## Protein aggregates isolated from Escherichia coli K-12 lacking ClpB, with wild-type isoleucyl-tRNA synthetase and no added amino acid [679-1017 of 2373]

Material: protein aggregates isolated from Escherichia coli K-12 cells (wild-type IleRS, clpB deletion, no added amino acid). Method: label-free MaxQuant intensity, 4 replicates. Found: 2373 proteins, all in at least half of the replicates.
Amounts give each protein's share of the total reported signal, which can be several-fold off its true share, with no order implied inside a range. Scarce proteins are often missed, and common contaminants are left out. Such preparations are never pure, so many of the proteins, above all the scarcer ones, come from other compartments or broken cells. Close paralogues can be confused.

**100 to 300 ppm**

| gene | protein |
| --- | --- |
| accD | Acetyl-coenzyme A carboxylase carboxyl transferase subunit beta |
| acs | Acetyl-coenzyme A synthetase |
| acuI | Probable acrylyl-CoA reductase AcuI |
| aldA | Lactaldehyde dehydrogenase |
| amn | AMP nucleosidase |
| argD | Acetylornithine/succinyldiaminopimelate aminotransferase |
| argF | Ornithine carbamoyltransferase subunit F |
| aroF | Phospho-2-dehydro-3-deoxyheptonate aldolase, Tyr-sensitive |
| aroK | Shikimate kinase 1 |
| artQ | Arginine ABC transporter permease protein ArtQ |
| atoC | Regulatory protein AtoC |
| atpH | ATP synthase subunit delta |
| baeS | Signal transduction histidine-protein kinase BaeS |
| bamB | Outer membrane protein assembly factor BamB |
| basS | Sensor protein BasS |
| bcsE | Cyclic di-GMP binding protein BcsE |
| birA | Bifunctional ligase/repressor BirA |
| brnQ | Branched-chain amino acid permease BrnQ |
| btsS | Sensor histidine kinase BtsS |
| btuB | Vitamin B12 transporter BtuB |
| cecR | HTH-type transcriptional dual regulator CecR |
| cnoX | Chaperedoxin |
| corC | Magnesium and cobalt efflux protein CorC |
| cpoB | Cell division coordinator CpoB |
| cra | Catabolite repressor/activator |
| creA | Protein CreA |
| creC | Sensor protein CreC |
| crfC | Clamp-binding protein CrfC |
| cspB | Cold shock-like protein CspB |
| cspG | Cold shock-like protein CspG |
| csrD | RNase E specificity factor CsrD |
| cysS | Cysteine--tRNA ligase |
| dapA | 4-hydroxy-tetrahydrodipicolinate synthase |
| dapB | 4-hydroxy-tetrahydrodipicolinate reductase |
| dcp | Dipeptidyl carboxypeptidase |
| dedA | Protein DedA |
| deoA | Thymidine phosphorylase |
| deoB | Phosphopentomutase |
| deoC | Deoxyribose-phosphate aldolase |
| dgcE | Probable diguanylate cyclase DgcE |
| dgcI | Probable diguanylate cyclase DgcI |
| dkgA | Methylglyoxal reductase DkgA |
| dmsD | Tat proofreading chaperone DmsD |
| dnaC | Replicative helicase loader DnaC |
| dnaE | DNA polymerase III subunit alpha |
| dnaX | DNA polymerase III subunit tau |
| dolP | Outer membrane lipoprotein DolP |
| dsbA | Thiol:disulfide interchange protein DsbA |
| eda | KHG/KDPG aldolase |
| engB | Probable GTP-binding protein EngB |
| erfK | Probable L,D-transpeptidase ErfK/SrfK |
| eutB | Ethanolamine ammonia-lyase large subunit |
| exbD | Biopolymer transport protein ExbD |
| exoX | Exodeoxyribonuclease 10 |
| fabD | Malonyl CoA-acyl carrier protein transacylase |
| fecR | Ferric citrate uptake sigma factor regulator FecR |
| fepC | Ferric enterobactin transport ATP-binding protein FepC |
| fhlA | Formate hydrogenlyase transcriptional activator FhlA |
| fhuE | Hydroxamate siderophore receptor FhuE |
| fhuF | Ferric siderophore reductase |
| fis | DNA-binding protein Fis |
| fklB | FKBP-type 22 kDa peptidyl-prolyl cis-trans isomerase |
| flhA | Flagellar biosynthesis protein FlhA |
| fruB | Multiphosphoryl transfer protein |
| ftsI | Peptidoglycan D,D-transpeptidase FtsI |
| ftsK | DNA translocase FtsK |
| ftsW | Probable peptidoglycan glycosyltransferase FtsW |
| ftsY | Signal recognition particle receptor FtsY |
| gabD | Succinate-semialdehyde dehydrogenase [NADP(+)] GabD |
| gabT | 4-aminobutyrate aminotransferase GabT |
| gadA | Glutamate decarboxylase alpha |
| ggt | Glutathione hydrolase proenzyme |
| ghrA | Glyoxylate/hydroxypyruvate reductase A |
| glk | Glucokinase |
| glnP | Glutamine transport system permease protein GlnP |
| glnS | Glutamine--tRNA ligase |
| glpR | Glycerol-3-phosphate regulon repressor |
| glpX | Fructose-1,6-bisphosphatase 1 class 2 |
| gltA | Citrate synthase |
| gltK | Glutamate/aspartate import permease protein GltK |
| gltL | Glutamate/aspartate import ATP-binding protein GltL |
| gltP | Proton/glutamate-aspartate symporter |
| gltS | Sodium/glutamate symporter |
| gltX | Glutamate--tRNA ligase |
| gmhA | Phosphoheptose isomerase |
| gntT | High-affinity gluconate transporter |
| gpmB | Probable phosphoglycerate mutase GpmB |
| gpmI | 2,3-bisphosphoglycerate-independent phosphoglycerate mutase |
| grxB | Glutaredoxin 2 |
| grxC | Glutaredoxin 3 |
| gsiB | Glutathione-binding protein GsiB |
| gstA | Glutathione S-transferase GstA |
| gstB | Glutathione S-transferase GstB |
| hcxA | Hydroxycarboxylate dehydrogenase A |
| hemN | Oxygen-independent coproporphyrinogen III oxidase |
| hemW | Heme chaperone HemW |
| hemX | Protein HemX |
| hexR | HTH-type transcriptional regulator HexR |
| hflX | GTPase HflX |
| hisD | Histidinol dehydrogenase |
| hisH | Imidazole glycerol phosphate synthase subunit HisH |
| hisP | Histidine/lysine/arginine/ornithine transport ATP-binding protein HisP |
| holA | DNA polymerase III subunit delta |
| holB | DNA polymerase III subunit delta' |
| hprR | Transcriptional regulatory protein HprR |
| hprS | Sensor histidine kinase HprS |
| hrpA | ATP-dependent RNA helicase HrpA |
| hscA | Chaperone protein HscA |
| ibpA | Small heat shock protein IbpA |
| ilvB | Acetolactate synthase isozyme 1 large subunit |
| ilvG | Putative acetolactate synthase isozyme 2 large subunit |
| ilvN | Acetolactate synthase isozyme 1 small subunit |
| infA | Translation initiation factor IF-1 |
| iscR | HTH-type transcriptional regulator IscR |
| iscU | Iron-sulfur cluster assembly scaffold protein IscU |
| ispE | 4-diphosphocytidyl-2-C-methyl-D-erythritol kinase |
| kch | Voltage-gated potassium channel Kch |
| lapB | Lipopolysaccharide assembly protein B |
| leuA | 2-isopropylmalate synthase |
| livM | High-affinity branched-chain amino acid transport system permease protein LivM |
| lldD | L-lactate dehydrogenase |
| lpoA | Penicillin-binding protein activator LpoA |
| lpoB | Penicillin-binding protein activator LpoB |
| lptB | Lipopolysaccharide export system ATP-binding protein LptB |
| lpxK | Tetraacyldisaccharide 4'-kinase |
| ltaE | Low specificity L-threonine aldolase |
| macB | Macrolide export ATP-binding/permease protein MacB |
| maeB | NADP-dependent malic enzyme |
| malE | Maltose/maltodextrin-binding periplasmic protein |
| malK | Maltose/maltodextrin import ATP-binding protein MalK |
| map | Methionine aminopeptidase |
| mcrB | Type IV methyl-directed restriction enzyme EcoKMcrB subunit |
| menB | 1,4-dihydroxy-2-naphthoyl-CoA synthase |
| mglB | D-galactose/methyl-galactoside binding periplasmic protein MglB |
| miaA | tRNA dimethylallyltransferase |
| minE | Cell division topological specificity factor |
| mipA | MltA-interacting protein |
| mlaF | Intermembrane phospholipid transport system ATP-binding protein MlaF |
| mltA | Membrane-bound lytic murein transglycosylase A |
| mobA | Molybdenum cofactor guanylyltransferase |
| mprA | Transcriptional repressor MprA |
| mreC | Cell shape-determining protein MreC |
| msbA | ATP-dependent lipid A-core flippase |
| msrC | Free methionine-R-sulfoxide reductase |
| mtfA | Mlc titration factor A |
| mtlD | Mannitol-1-phosphate 5-dehydrogenase |
| mukF | Chromosome partition protein MukF |
| murC | UDP-N-acetylmuramate--L-alanine ligase |
| murE | UDP-N-acetylmuramoyl-L-alanyl-D-glutamate--2,6-diaminopimelate ligase |
| murJ | Lipid II flippase MurJ |
| nadA | Quinolinate synthase |
| narL | Nitrate/nitrite response regulator protein NarL |
| nfsB | Oxygen-insensitive NAD(P)H nitroreductase |
| nfuA | Fe/S biogenesis protein NfuA |
| nhaA | Na(+)/H(+) antiporter NhaA |
| nlpD | Murein hydrolase activator NlpD |
| nmpC | Putative outer membrane porin protein NmpC |
| norR | Anaerobic nitric oxide reductase transcription regulator NorR |
| nudL | Uncharacterized Nudix hydrolase NudL |
| nuoB | NADH-quinone oxidoreductase subunit B |
| obgE | GTPase ObgE/CgtA |
| paeA | Polyamine export protein |
| parE | DNA topoisomerase 4 subunit B |
| pcm | Protein-L-isoaspartate O-methyltransferase |
| pcnB | Poly(A) polymerase I |
| pdhR | Pyruvate dehydrogenase complex repressor |
| pdxJ | Pyridoxine 5'-phosphate synthase |
| pepQ | Xaa-Pro dipeptidase |
| pfkA | ATP-dependent 6-phosphofructokinase isozyme 1 |
| pgsA | CDP-diacylglycerol--glycerol-3-phosphate 3-phosphatidyltransferase |
| pheP | Phenylalanine-specific permease |
| pheT | Phenylalanine--tRNA ligase beta subunit |
| phnO | Aminoalkylphosphonate N-acetyltransferase |
| phoQ | Sensor protein PhoQ |
| polA | DNA polymerase I |
| potB | Spermidine/putrescine transport system permease protein PotB |
| potG | Putrescine transport ATP-binding protein PotG |
| ppk | Polyphosphate kinase |
| prlC | Oligopeptidase A |
| proQ | RNA chaperone ProQ |
| psd | Phosphatidylserine decarboxylase proenzyme |
| pstS | Phosphate-binding protein PstS |
| purD | Phosphoribosylamine--glycine ligase |
| purR | HTH-type transcriptional repressor PurR |
| purU | Formyltetrahydrofolate deformylase |
| pxpC | 5-oxoprolinase subunit C |
| pyrD | Dihydroorotate dehydrogenase (quinone) |
| pyrF | Orotidine 5'-phosphate decarboxylase |
| pyrG | CTP synthase |
| pyrH | Uridylate kinase |
| rarA | Replication-associated recombination protein A |
| rbfA | 30S ribosome-binding factor |
| recC | RecBCD enzyme subunit RecC |
| rep | ATP-dependent DNA helicase Rep |
| rfbB | dTDP-glucose 4,6-dehydratase 1 |
| rhlB | ATP-dependent RNA helicase RhlB |
| rlhA | 23S rRNA 5-hydroxycytidine C2501 synthase |
| rlmH | Ribosomal RNA large subunit methyltransferase H |
| rluB | Ribosomal large subunit pseudouridine synthase B |
| rluC | Ribosomal large subunit pseudouridine synthase C |
| rmuC | DNA recombination protein RmuC |
| rnlA | mRNA endoribonuclease toxin LS |
| rnr | Ribonuclease R |
| rph | Truncated inactive ribonuclease PH |
| rpiA | Ribose-5-phosphate isomerase A |
| rpmF | Large ribosomal subunit protein bL32 |
| rpoN | RNA polymerase sigma-54 factor |
| rpoZ | DNA-directed RNA polymerase subunit omega |
| rpsJ | Small ribosomal subunit protein uS10 |
| rraB | Regulator of ribonuclease activity B |
| rssB | Regulator of RpoS |
| ruvB | Holliday junction branch migration complex subunit RuvB |
| sbmA | Peptide antibiotic transporter SbmA |
| sbp | Sulfate-binding protein |
| sdhB | Succinate dehydrogenase iron-sulfur subunit |
| secE | Protein translocase subunit SecE |
| secG | Protein-export membrane protein SecG |
| selD | Selenide, water dikinase |
| selO | Protein nucleotidyltransferase SelO |
| speG | Spermidine N(1)-acetyltransferase |
| sufC | Probable ATP-dependent transporter SufC |
| suhB | Nus factor SuhB |
| tamA | Translocation and assembly module subunit TamA |
| tcyL | L-cystine transport system permease protein TcyL |
| tcyP | L-cystine transporter TcyP |
| thiL | Thiamine-monophosphate kinase |
| topA | DNA topoisomerase 1 |
| trxB | Thioredoxin reductase |
| ubiA | 4-hydroxybenzoate octaprenyltransferase |
| ugpQ | Glycerophosphodiester phosphodiesterase, cytoplasmic |
| uppP | Undecaprenyl-diphosphatase |
| uraA | Uracil permease |
| ushA | Protein UshA |
| uspG | Universal stress protein UP12 |
| uvrY | Response regulator UvrY |
| viaA | Regulatory protein ViaA |
| waaU | Putative lipopolysaccharide heptosyltransferase 4 |
| wbbK | Putative glycosyltransferase WbbK |
| wbbL | Rhamnosyltransferase WbbL |
| wecC | UDP-N-acetyl-D-mannosamine dehydrogenase |
| ybaB | Nucleoid-associated protein YbaB |
| ybeZ | PhoH-like protein |
| ybhC | Putative acyl-CoA thioester hydrolase YbhC |
| ybiB | Uncharacterized protein YbiB |
| ybiO | Moderate conductance mechanosensitive channel YbiO |
| ycaC | Probable hydrolase YcaC |
| ycdY | Chaperone protein YcdY |
| ycgB | Uncharacterized protein YcgB |
| ycgL | Protein YcgL |
| ydbH | Probable phospholipid transport protein YdbH |
| ydiH | Uncharacterized protein YdiH |
| ydiJ | D-2-hydroxyglutarate dehydrogenase |
| yeaY | Uncharacterized lipoprotein YeaY |
| yebE | Inner membrane protein YebE |
| yedP | Mannosyl-3-phosphoglycerate phosphatase |
| yeeR | Inner membrane protein YeeR |
| yeeZ | Protein YeeZ |
| yeiP | Elongation factor P-like protein |
| yejB | Inner membrane ABC transporter permease protein YejB |
| yejM | Inner membrane protein YejM |
| yfeH | Putative symporter YfeH |
| yfgM | Ancillary SecYEG translocon subunit |
| yfhM | Alpha-2-macroglobulin |
| yfjW | Uncharacterized protein YfjW |
| ygdI | Uncharacterized lipoprotein YgdI |
| ygfZ | tRNA-modifying protein YgfZ |
| yghU | Disulfide-bond oxidoreductase YghU |
| ygiM | Uncharacterized protein YgiM |
| ygiW | Protein YgiW |
| yhhJ | Inner membrane transport permease YhhJ |
| yhjG | AsmA family protein YhjG |
| yiaF | Uncharacterized protein YiaF |
| yibL | Uncharacterized protein YibL |
| yigI | Medium/long-chain acyl-CoA thioesterase YigI |
| yihI | Der GTPase-activating protein YihI |
| yjaG | Uncharacterized protein YjaG |
| yjjU | Uncharacterized protein YjjU |
| ynfB | UPF0482 protein YnfB |
| yoaE | UPF0053 inner membrane protein YoaE |
| ypdA | Sensor histidine kinase YpdA |
| yqeF | Probable acetyl-CoA acetyltransferase |
| yqhC | HTH-type transcriptional regulator YqhC |
| yqjE | Inner membrane protein YqjE |
| yrfG | GMP/IMP nucleotidase YrfG |
| zapD | Cell division protein ZapD |
| zupT | Zinc transporter ZupT |

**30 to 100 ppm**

| symbol | name |
| --- | --- |
| aceK | Isocitrate dehydrogenase kinase/phosphatase |
| ackA | Acetate kinase |
| ahpF | Alkyl hydroperoxide reductase subunit F |
| arnA | Bifunctional polymyxin resistance protein ArnA |
| barA | Signal transduction histidine-protein kinase BarA |
| btuD | Vitamin B12 import ATP-binding protein BtuD |
| cbpA | Curved DNA-binding protein |
| cysM | Cysteine synthase B |
| dgt | Deoxyguanosinetriphosphate triphosphohydrolase |
| dppF | Dipeptide transport ATP-binding protein DppF |
| evgS | Sensor protein EvgS |
| gabP | Gamma-aminobutyric acid permease |
| glmS | Glutamine--fructose-6-phosphate aminotransferase [isomerizing] |
| hdhA | 7alpha-hydroxysteroid dehydrogenase |
| hinT | Purine nucleoside phosphoramidase |
| hsdM | Type I restriction enzyme EcoKI methylase subunit |
| ispA | Farnesyl diphosphate synthase |
| lepB | Signal peptidase I |
| leuB | 3-isopropylmalate dehydrogenase |
| lptE | LPS-assembly lipoprotein LptE |
| maeA | NAD-dependent malic enzyme |
| malF | Maltose/maltodextrin transport system permease protein MalF |
| mdtE | Multidrug resistance protein MdtE |
| metAS | Homoserine O-succinyltransferase |
| minC | Septum site-determining protein MinC |
| mlaA | Intermembrane phospholipid transport system lipoprotein MlaA |
| mmuP | Probable S-methylmethionine permease |
| moeA | Molybdopterin molybdenumtransferase |
| nrdF | Ribonucleoside-diphosphate reductase 2 subunit beta |
| patD | Gamma-aminobutyraldehyde dehydrogenase |
| pdeR | Cyclic di-GMP phosphodiesterase PdeR |
| pflA | Pyruvate formate-lyase 1-activating enzyme |
| phoU | Phosphate-specific transport system accessory protein PhoU |
| ppiB | Peptidyl-prolyl cis-trans isomerase B |
| queA | S-adenosylmethionine:tRNA ribosyltransferase-isomerase |
| queG | Epoxyqueuosine reductase |
| recF | DNA replication and repair protein RecF |
| rfbD | dTDP-4-dehydrorhamnose reductase |
| rhtC | Threonine efflux protein |
| rlpA | Endolytic peptidoglycan transglycosylase RlpA |
| rtcB | RNA-splicing ligase RtcB |
| ybbA | Uncharacterized ABC transporter ATP-binding protein YbbA |
| yciA | Acyl-CoA thioester hydrolase YciA |
| ydhR | Putative monooxygenase YdhR |
| ydjA | Putative NAD(P)H nitroreductase YdjA |
| yfeX | Dye-decolorizing peroxidase YfeX |
| yfgD | Uncharacterized protein YfgD |
| yfjD | UPF0053 inner membrane protein YfjD |
| yhbY | RNA-binding protein YhbY |
| yhiI | Uncharacterized protein YhiI |
| yicC | Endoribonuclease YicC |
| yniB | Uncharacterized protein YniB |
| zntB | Zinc transport protein ZntB |